== Slc26a4 (Pendrin), Mus musculus [Q9R155] ==

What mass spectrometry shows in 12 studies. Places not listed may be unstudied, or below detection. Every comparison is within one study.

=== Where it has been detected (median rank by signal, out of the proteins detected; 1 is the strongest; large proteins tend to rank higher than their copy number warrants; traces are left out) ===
• kidney tubules | no. 2700 of 6100 (2 studies, 2600 to 2900)
• kidney | no. 4200 of 6600 (7 studies, 2100 to 6200)

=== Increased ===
• 4 weeks vs 1 week of age [kidney of C57BL/6J mice]: 2.7x (n=10)

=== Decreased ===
• sepsis-associated acute kidney injury vs sepsis without kidney injury, both 24 h after LPS [kidney of adult male C57BL/6 mice]: 1.6x (n=6)
• liver-specific Uox knockout vs control [kidney of mice with hepatocyte-specific Uox deletion and control mice]: 1.6x (n=6)

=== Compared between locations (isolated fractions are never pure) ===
• kidney vs liver, ZT10 [Mus musculus nuclear extract]: quantified only in Kidney ZT10 (n=3)